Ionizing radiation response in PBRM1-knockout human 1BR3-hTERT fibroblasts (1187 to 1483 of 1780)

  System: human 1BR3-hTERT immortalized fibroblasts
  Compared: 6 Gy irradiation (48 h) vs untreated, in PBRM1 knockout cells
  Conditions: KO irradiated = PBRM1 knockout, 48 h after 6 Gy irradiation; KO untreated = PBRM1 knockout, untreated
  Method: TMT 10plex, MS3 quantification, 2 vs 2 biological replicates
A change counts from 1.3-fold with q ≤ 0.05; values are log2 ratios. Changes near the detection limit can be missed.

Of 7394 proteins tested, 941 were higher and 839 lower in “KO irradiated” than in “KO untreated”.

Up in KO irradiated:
  MME [P08473]: +0.5, 2/2 agree, q=0.04
  ATP6V1D [Q9Y5K8]: +0.5, 2/2 agree, q=0.01
  ANXA4 [P09525]: +0.5, 2/2 agree, q=0.01
  HNRNPH2 [P55795]: +0.5, 2/2 agree, q=0.01
  DPCD [Q9BVM2]: +0.5, 2/2 agree, q=0.04
  NDUFA7 [O95182]: +0.5, 2/2 agree, q=0.01
  RMDN2 [Q96LZ7]: +0.5, 2/2 agree, q=0.04
  MDH2 [P40926]: +0.5, 2/2 agree, q=0.02
  MOGS [Q13724]: +0.5, 2/2 agree, q=0.01
  ALG11 [Q2TAA5]: +0.5, 2/2 agree, q=0.03
  AIFM1 [O95831]: +0.5, 2/2 agree, q=0.01
  S100A10 [P60903]: +0.5, 2/2 agree, q=0.03
  JADE2 [Q9NQC1]: +0.5, 2/2 agree, q=0.02
  ERAP1 [Q9NZ08]: +0.5, 2/2 agree, q=0.01
  LAMTOR5 [O43504]: +0.5, 2/2 agree, q=0.01
  TPRG1L [Q5T0D9]: +0.5, 2/2 agree, q=0.03
  MECP2 [P51608]: +0.5, 2/2 agree, q=0.02
  CRTAP [O75718]: +0.5, 2/2 agree, q=0.009
  RABAC1 [Q9UI14]: +0.5, 2/2 agree, q=0.01
  ATP6V1A [P38606]: +0.5, 2/2 agree, q=0.02
  PHLDA1 [Q8WV24]: +0.5, 2/2 agree, q=0.03
  P3H3 [Q8IVL6]: +0.5, 2/2 agree, q=0.02
  SLFN5 [Q08AF3]: +0.5, 2/2 agree, q=0.02
  LRPAP1 [P30533]: +0.5, 2/2 agree, q=0.01
  HEG1 [Q9ULI3]: +0.5, 2/2 agree, q=0.05
  IFT20 [Q8IY31]: +0.5, 2/2 agree, q=0.02
  AGA [P20933]: +0.5, 2/2 agree, q=0.01
  LMNA [P02545]: +0.5, 2/2 agree, q=0.02
  PLEKHO2 [Q8TD55]: +0.5, 2/2 agree, q=0.01
  B3GAT3 [O94766]: +0.5, 2/2 agree, q=0.03
  TVP23C [Q96ET8]: +0.5, 2/2 agree, q=0.03
  NTPCR [Q9BSD7]: +0.5, 2/2 agree, q=0.01
  PDIA3 [P30101]: +0.5, 2/2 agree, q=0.008
  TM9SF1 [O15321]: +0.5, 2/2 agree, q=0.01
  ITM2B [Q9Y287]: +0.5, 2/2 agree, q=0.03
  HADHB [P55084]: +0.5, 2/2 agree, q=0.01
  TOM1 [O60784]: +0.5, 2/2 agree, q=0.01
  NID1 [P14543]: +0.5, 2/2 agree, q=0.03
  SHFL [Q9NUL5]: +0.5, 2/2 agree, q=0.04
  SCAMP2 [O15127]: +0.5, 2/2 agree, q=0.05
  TAPBP [O15533]: +0.5, 2/2 agree, q=0.02
  ENDOD1 [O94919]: +0.5, 2/2 agree, q=0.009
  ETFA [P13804]: +0.5, 2/2 agree, q=0.009
  ITGA3 [P26006]: +0.5, 2/2 agree, q=0.02
  HSPB6 [O14558]: +0.5, 2/2 agree, q=0.02
  CD63 [P08962]: +0.5, 2/2 agree, q=0.03
  NDUFS6 [O75380]: +0.5, 2/2 agree, q=0.01
  PDP1 [Q9P0J1]: +0.5, 2/2 agree, q=0.01
  CAV1 [Q03135]: +0.5, 2/2 agree, q=0.05
  NPC2 [P61916]: +0.5, 2/2 agree, q=0.02
  UBXN6 [Q9BZV1]: +0.5, 2/2 agree, q=0.01
  ATP6V0D1 [P61421]: +0.5, 2/2 agree, q=0.02
  VPS41 [P49754]: +0.5, 2/2 agree, q=0.04
  TNKS1BP1 [Q9C0C2]: +0.5, 2/2 agree, q=0.01
  RDH11 [Q8TC12]: +0.5, 2/2 agree, q=0.01
  NCSTN [Q92542]: +0.5, 2/2 agree, q=0.01
  HSD17B4 [P51659]: +0.5, 2/2 agree, q=0.01
  RAP2C [Q9Y3L5]: +0.5, 2/2 agree, q=0.02
  ARL8B [Q9NVJ2]: +0.5, 2/2 agree, q=0.009
  GOLGB1 [Q14789]: +0.5, 2/2 agree, q=0.03
  PLOD3 [O60568]: +0.5, 2/2 agree, q=0.02
  MAGED1 [Q9Y5V3]: +0.5, 2/2 agree, q=0.02
  CD99L2 [Q8TCZ2]: +0.5, 2/2 agree, q=0.04
  MYO18A [Q92614]: +0.5, 2/2 agree, q=0.04
  TMEM147 [Q9BVK8]: +0.5, 2/2 agree, q=0.04
  TBC1D8B [Q0IIM8]: +0.5, 2/2 agree, q=0.01
  UGGT1 [Q9NYU2]: +0.5, 2/2 agree, q=0.01
  NDUFB9 [Q9Y6M9]: +0.5, 2/2 agree, q=0.03
  COA6 [Q5JTJ3]: +0.5, 2/2 agree, q=0.02
  SPG21 [Q9NZD8]: +0.5, 2/2 agree, q=0.01
  SELENOF [O60613]: +0.5, 2/2 agree, q=0.01
  SIRT3 [Q9NTG7]: +0.5, 2/2 agree, q=0.05
  P4HB [P07237]: +0.5, 2/2 agree, q=0.01
  MTIF3 [Q9H2K0]: +0.5, 2/2 agree, q=0.02
  SNAP23 [O00161]: +0.5, 2/2 agree, q=0.01
  NDUFB1 [O75438]: +0.5, 2/2 agree, q=0.02
  ARHGAP22 [Q7Z5H3]: +0.5, 2/2 agree, q=0.03
  TMBIM1 [Q969X1]: +0.5, 2/2 agree, q=0.03
  VASN [Q6EMK4]: +0.5, 2/2 agree, q=0.008
  MECR [Q9BV79]: +0.5, 2/2 agree, q=0.01
  PEX1 [O43933]: +0.5, 2/2 agree, q=0.03
  TMED7 [Q9Y3B3]: +0.5, 2/2 agree, q=0.01
  TSPO [P30536]: +0.5, 2/2 agree, q=0.02
  RGS19 [P49795]: +0.5, 2/2 agree, q=0.03
  LPIN1 [Q14693]: +0.5, 2/2 agree, q=0.04
  CYBC1 [Q9BQA9]: +0.5, 2/2 agree, q=0.04
  HLA-C [P10321]: +0.5, 2/2 agree, q=0.05
  TPST1 [O60507]: +0.5, 2/2 agree, q=0.04
  LMAN2 [Q12907]: +0.5, 2/2 agree, q=0.009
  CMC1 [Q7Z7K0]: +0.5, 2/2 agree, q=0.02
  GUSB [P08236]: +0.5, 2/2 agree, q=0.03
  PAM [P19021]: +0.5, 2/2 agree, q=0.01
  MLEC [Q14165]: +0.5, 2/2 agree, q=0.009
  BAK1 [Q16611]: +0.5, 2/2 agree, q=0.03
  STX16 [O14662]: +0.5, 2/2 agree, q=0.01
  NDUFA9 [Q16795]: +0.5, 2/2 agree, q=0.01
  ATP5IF1 [Q9UII2]: +0.5, 2/2 agree, q=0.01
  TXNDC5 [Q8NBS9]: +0.5, 2/2 agree, q=0.01
  ENPP4 [Q9Y6X5]: +0.5, 2/2 agree, q=0.05
  SLC12A9 [Q9BXP2]: +0.5, 2/2 agree, q=0.02
  PLAT [P00750]: +0.5, 2/2 agree, q=0.03
  TMED9 [Q9BVK6]: +0.5, 2/2 agree, q=0.02
  RHOT1 [Q8IXI2]: +0.5, 2/2 agree, q=0.02
  FKBP2 [P26885]: +0.5, 2/2 agree, q=0.02
  TKFC [Q3LXA3]: +0.5, 2/2 agree, q=0.02
  ETFB [P38117]: +0.5, 2/2 agree, q=0.01
  LZTS2 [Q9BRK4]: +0.5, 2/2 agree, q=0.02
  NDUFB8 [O95169]: +0.5, 2/2 agree, q=0.03
  MTFR1L [Q9H019]: +0.5, 2/2 agree, q=0.04
  TM9SF4 [Q92544]: +0.5, 2/2 agree, q=0.01
  TRPC4 [Q9UBN4]: +0.5, 2/2 agree, q=0.05
  DSE [Q9UL01]: +0.5, 2/2 agree, q=0.04
  SCP2 [P22307]: +0.5, 2/2 agree, q=0.01
  GANAB [Q14697]: +0.5, 2/2 agree, q=0.01
  CLN8 [Q9UBY8]: +0.5, 2/2 agree, q=0.04
  UGGT2 [Q9NYU1]: +0.5, 2/2 agree, q=0.03
  PSMB8 [P28062]: +0.5, 2/2 agree, q=0.04
  GLUD1 [P00367]: +0.5, 2/2 agree, q=0.03
  SCAMP1 [O15126]: +0.5, 2/2 agree, q=0.02
  DPM3 [Q9P2X0]: +0.5, 2/2 agree, q=0.05
  TMEM97 [Q5BJF2]: +0.5, 2/2 agree, q=0.03
  RRM2B [Q7LG56]: +0.5, 2/2 agree, q=0.04
  THY1 [P04216]: +0.5, 2/2 agree, q=0.04
  MAP4K4 [O95819]: +0.5, 2/2 agree, q=0.04
  BSG [P35613]: +0.5, 2/2 agree, q=0.01
  UQCRH [P07919]: +0.5, 2/2 agree, q=0.02
  PIGK [Q92643]: +0.5, 2/2 agree, q=0.02
  ATP6V1B2 [P21281]: +0.5, 2/2 agree, q=0.02
  STX6 [O43752]: +0.5, 2/2 agree, q=0.02
  NDUFV1 [P49821]: +0.5, 2/2 agree, q=0.02
  AMOTL1 [Q8IY63]: +0.5, 2/2 agree, q=0.04
  MMAB [Q96EY8]: +0.5, 2/2 agree, q=0.02
  ASPH [Q12797]: +0.5, 2/2 agree, q=0.03
  FKBP8 [Q14318]: +0.5, 2/2 agree, q=0.03
  CYB5A [P00167]: +0.5, 2/2 agree, q=0.02
  WFS1 [O76024]: +0.5, 2/2 agree, q=0.05
  LAMTOR2 [Q9Y2Q5]: +0.5, 2/2 agree, q=0.02
  TMX4 [Q9H1E5]: +0.5, 2/2 agree, q=0.05
  GGH [Q92820]: +0.5, 2/2 agree, q=0.02
  PHF21A [Q96BD5]: +0.5, 2/2 agree, q=0.04
  CEP170B [Q9Y4F5]: +0.5, 2/2 agree, q=0.05
  TMEM63A [O94886]: +0.5, 2/2 agree, q=0.03
  NDUFS8 [O00217]: +0.5, 2/2 agree, q=0.02
  NUBPL [Q8TB37]: +0.5, 2/2 agree, q=0.03
  BCL2L13 [Q9BXK5]: +0.5, 2/2 agree, q=0.02
  STX4 [Q12846]: +0.5, 2/2 agree, q=0.02
  GOLM2 [Q6P4E1]: +0.5, 2/2 agree, q=0.01
  CAVIN1 [Q6NZI2]: +0.5, 2/2 agree, q=0.02
  SPNS1 [Q9H2V7]: +0.5, 2/2 agree, q=0.04

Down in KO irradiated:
  UBE2D2 [P62837]: -0.5, 2/2 agree, q=0.03
  SET [Q01105]: -0.5, 2/2 agree, q=0.01
  DNAJC7 [Q99615]: -0.5, 2/2 agree, q=0.007
  MTR [Q99707]: -0.5, 2/2 agree, q=0.01
  SAC3D1 [A6NKF1]: -0.5, 2/2 agree, q=0.03
  NSMCE3 [Q96MG7]: -0.5, 2/2 agree, q=0.01
  CCDC12 [Q8WUD4]: -0.5, 2/2 agree, q=0.03
  MAT2A [P31153]: -0.5, 2/2 agree, q=0.01
  AMOTL2 [Q9Y2J4]: -0.5, 2/2 agree, q=0.02
  SMURF2 [Q9HAU4]: -0.5, 2/2 agree, q=0.02
  TRIM28 [Q13263]: -0.5, 2/2 agree, q=0.007
  IRF2BP1 [Q8IU81]: -0.5, 2/2 agree, q=0.02
  CCP110 [O43303]: -0.5, 2/2 agree, q=0.05
  CLNS1A [P54105]: -0.5, 2/2 agree, q=0.03
  BUD13 [Q9BRD0]: -0.5, 2/2 agree, q=0.02
  PWWP2A [Q96N64]: -0.5, 2/2 agree, q=0.05
  POLR1G [O15446]: -0.5, 2/2 agree, q=0.01
  SMC6 [Q96SB8]: -0.5, 2/2 agree, q=0.01
  ARMC6 [Q6NXE6]: -0.5, 2/2 agree, q=0.01
  MGME1 [Q9BQP7]: -0.5, 2/2 agree, q=0.01
  STAG1 [Q8WVM7]: -0.5, 2/2 agree, q=0.02
  CD2BP2 [O95400]: -0.5, 2/2 agree, q=0.03
  EEF2 [P13639]: -0.5, 2/2 agree, q=0.01
  CHD8 [Q9HCK8]: -0.5, 2/2 agree, q=0.02
  BIRC2 [Q13490]: -0.5, 2/2 agree, q=0.03
  CDC73 [Q6P1J9]: -0.5, 2/2 agree, q=0.01
  TTC33 [Q6PID6]: -0.5, 2/2 agree, q=0.04
  TUBB8 [Q3ZCM7]: -0.5, 2/2 agree, q=0.04
  RANBP1 [P43487]: -0.5, 2/2 agree, q=0.02
  FDFT1 [P37268]: -0.5, 2/2 agree, q=0.02
  TBP [P20226]: -0.5, 2/2 agree, q=0.05
  SMNDC1 [O75940]: -0.5, 2/2 agree, q=0.02
  GINM1 [Q9NU53]: -0.5, 2/2 agree, q=0.02
  SLC29A1 [Q99808]: -0.5, 2/2 agree, q=0.02
  SBNO1 [A3KN83]: -0.5, 2/2 agree, q=0.03
  CDC42EP4 [Q9H3Q1]: -0.5, 2/2 agree, q=0.02
  AGFG2 [O95081]: -0.5, 2/2 agree, q=0.02
  RPS6KA4 [O75676]: -0.5, 2/2 agree, q=0.01
  PNKP [Q96T60]: -0.5, 2/2 agree, q=0.02
  BRAT1 [Q6PJG6]: -0.5, 2/2 agree, q=0.02
  RASSF1 [Q9NS23]: -0.5, 2/2 agree, q=0.04
  RSRC2 [Q7L4I2]: -0.5, 2/2 agree, q=0.03
  KIFBP [Q96EK5]: -0.5, 2/2 agree, q=0.01
  CWF19L1 [Q69YN2]: -0.5, 2/2 agree, q=0.03
  RCC2 [Q9P258]: -0.5, 2/2 agree, q=0.02
  MED27 [Q6P2C8]: -0.5, 2/2 agree, q=0.02
  UTP20 [O75691]: -0.5, 2/2 agree, q=0.008
  YTHDF2 [Q9Y5A9]: -0.5, 2/2 agree, q=0.01
  SMG9 [Q9H0W8]: -0.5, 2/2 agree, q=0.03
  EMG1 [Q92979]: -0.5, 2/2 agree, q=0.01
  KMT2A [Q03164]: -0.5, 2/2 agree, q=0.01
  SLC12A2 [P55011]: -0.5, 2/2 agree, q=0.02
  EEF1A1 [P68104]: -0.5, 2/2 agree, q=0.009
  ARID1A [O14497]: -0.5, 2/2 agree, q=0.009
  UBTF [P17480]: -0.5, 2/2 agree, q=0.009
  CACYBP [Q9HB71]: -0.5, 2/2 agree, q=0.009
  SMARCA4 [P51532]: -0.5, 2/2 agree, q=0.01
  GRSF1 [Q12849]: -0.5, 2/2 agree, q=0.03
  CDK17 [Q00537]: -0.5, 2/2 agree, q=0.03
  RAD21 [O60216]: -0.5, 2/2 agree, q=0.008
  TMED8 [Q6PL24]: -0.5, 2/2 agree, q=0.03
  FSAF1 [Q8NDD1]: -0.5, 2/2 agree, q=0.04
  NAP1L1 [P55209]: -0.5, 2/2 agree, q=0.01
  RNF113A [O15541]: -0.5, 2/2 agree, q=0.04
  SESN3 [P58005]: -0.5, 2/2 agree, q=0.02
  IRF2 [P14316]: -0.5, 2/2 agree, q=0.02
  SAMD4A [Q9UPU9]: -0.5, 2/2 agree, q=0.05
  NOM1 [Q5C9Z4]: -0.5, 2/2 agree, q=0.02
  DNAJB4 [Q9UDY4]: -0.5, 2/2 agree, q=0.01
  NOL10 [Q9BSC4]: -0.5, 2/2 agree, q=0.03
  LOX [P28300]: -0.5, 2/2 agree, q=0.01
  TTI2 [Q6NXR4]: -0.5, 2/2 agree, q=0.03
  MED17 [Q9NVC6]: -0.5, 2/2 agree, q=0.03
  ADSS2 [P30520]: -0.5, 2/2 agree, q=0.03
  CDV3 [Q9UKY7]: -0.5, 2/2 agree, q=0.02
  MAP7D1 [Q3KQU3]: -0.5, 2/2 agree, q=0.01
  GTF2E2 [P29084]: -0.5, 2/2 agree, q=0.01
  XRCC4 [Q13426]: -0.5, 2/2 agree, q=0.02
  KHDC4 [Q7Z7F0]: -0.5, 2/2 agree, q=0.03
  SMC5 [Q8IY18]: -0.5, 2/2 agree, q=0.01
  RNF40 [O75150]: -0.5, 2/2 agree, q=0.03
  BZW1 [Q7L1Q6]: -0.5, 2/2 agree, q=0.02
  CDC34 [P49427]: -0.5, 2/2 agree, q=0.05
  ANP32E [Q9BTT0]: -0.5, 2/2 agree, q=0.04
  NELFB [Q8WX92]: -0.5, 2/2 agree, q=0.03
  CNOT4 [O95628]: -0.5, 2/2 agree, q=0.05
  TRIP13 [Q15645]: -0.5, 2/2 agree, q=0.01
  UBE2R2 [Q712K3]: -0.5, 2/2 agree, q=0.04
  QKI [Q96PU8]: -0.5, 2/2 agree, q=0.01
  GNL2 [Q13823]: -0.5, 2/2 agree, q=0.02
  NDFIP2 [Q9NV92]: -0.5, 2/2 agree, q=0.05
  NOA1 [Q8NC60]: -0.5, 2/2 agree, q=0.02
  TSEN34 [Q9BSV6]: -0.5, 2/2 agree, q=0.02
  PPP2R3A [Q06190]: -0.5, 2/2 agree, q=0.05
  CHD4 [Q14839]: -0.5, 2/2 agree, q=0.009
  EYA3 [Q99504]: -0.5, 2/2 agree, q=0.05
  AASDHPPT [Q9NRN7]: -0.5, 2/2 agree, q=0.02
  SMC3 [Q9UQE7]: -0.5, 2/2 agree, q=0.01
  RIC8A [Q9NPQ8]: -0.5, 2/2 agree, q=0.01
  HYPK [Q9NX55]: -0.5, 2/2 agree, q=0.02
  WBP11 [Q9Y2W2]: -0.5, 2/2 agree, q=0.01
  NUP188 [Q5SRE5]: -0.5, 2/2 agree, q=0.01
  METTL1 [Q9UBP6]: -0.5, 2/2 agree, q=0.05
  IWS1 [Q96ST2]: -0.5, 2/2 agree, q=0.04
  ASH2L [Q9UBL3]: -0.5, 2/2 agree, q=0.02
  RSRC1 [Q96IZ7]: -0.5, 2/2 agree, q=0.02
  LAPTM4A [Q15012]: -0.5, 2/2 agree, q=0.01
  DPH5 [Q9H2P9]: -0.5, 2/2 agree, q=0.02
  RHEB [Q15382]: -0.5, 2/2 agree, q=0.01
  EIF5 [P55010]: -0.5, 2/2 agree, q=0.02
  RBM7 [Q9Y580]: -0.5, 2/2 agree, q=0.04
  RIPOR1 [Q6ZS17]: -0.5, 2/2 agree, q=0.03
  KDM2A [Q9Y2K7]: -0.5, 2/2 agree, q=0.03
  HECTD1 [Q9ULT8]: -0.5, 2/2 agree, q=0.01
  NAA10 [P41227]: -0.5, 2/2 agree, q=0.01
  BRD8 [Q9H0E9]: -0.5, 2/2 agree, q=0.02
  HGH1 [Q9BTY7]: -0.5, 2/2 agree, q=0.02
  RCOR1 [Q9UKL0]: -0.5, 2/2 agree, q=0.03
  TMEM98 [Q9Y2Y6]: -0.5, 2/2 agree, q=0.04
  TRMT112 [Q9UI30]: -0.5, 2/2 agree, q=0.03
  TXLNA [P40222]: -0.5, 2/2 agree, q=0.02
  PHF6 [Q8IWS0]: -0.5, 2/2 agree, q=0.03
  ISY1 [Q9ULR0]: -0.5, 2/2 agree, q=0.02
  XRCC1 [P18887]: -0.5, 2/2 agree, q=0.04
  ATF6 [P18850]: -0.5, 2/2 agree, q=0.03
  GNL3L [Q9NVN8]: -0.5, 2/2 agree, q=0.01
  THG1L [Q9NWX6]: -0.4, 2/2 agree, q=0.05
  CMTR1 [Q8N1G2]: -0.4, 2/2 agree, q=0.03
  PSMG1 [O95456]: -0.4, 2/2 agree, q=0.03
  KLC2 [Q9H0B6]: -0.4, 2/2 agree, q=0.02
  MTREX [P42285]: -0.4, 2/2 agree, q=0.01
  SETD3 [Q86TU7]: -0.4, 2/2 agree, q=0.02
  RRP15 [Q9Y3B9]: -0.4, 2/2 agree, q=0.05
  CBFB [Q13951]: -0.4, 2/2 agree, q=0.04
  CWC27 [Q6UX04]: -0.4, 2/2 agree, q=0.04
  SAP30BP [Q9UHR5]: -0.4, 2/2 agree, q=0.02
  CTBP2 [P56545]: -0.4, 2/2 agree, q=0.03
  CLIP1 [P30622]: -0.4, 2/2 agree, q=0.01
  HMGN2 [P05204]: -0.4, 2/2 agree, q=0.01
  DUS3L [Q96G46]: -0.4, 2/2 agree, q=0.05
  PDCL [Q13371]: -0.4, 2/2 agree, q=0.05
  H2AZ2 [Q71UI9]: -0.4, 2/2 agree, q=0.01
  CSDE1 [O75534]: -0.4, 2/2 agree, q=0.01
  ZNF20 [P17024]: -0.4, 2/2 agree, q=0.05
  TRIP12 [Q14669]: -0.4, 2/2 agree, q=0.01
  LTN1 [O94822]: -0.4, 2/2 agree, q=0.02
  XPO6 [Q96QU8]: -0.4, 2/2 agree, q=0.02
  CSE1L [P55060]: -0.4, 2/2 agree, q=0.02